Daphnia magna APZ42_025429 Lysophosphatidic acid phosphatase type 6

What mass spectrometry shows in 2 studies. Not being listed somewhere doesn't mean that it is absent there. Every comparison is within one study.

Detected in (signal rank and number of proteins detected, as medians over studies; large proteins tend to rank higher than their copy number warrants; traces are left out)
• whole body — #820 of 4400 (1 study)
• whole organism — #850 of 2300 (1 study)
• gut — #1600 of 5000 (1 study)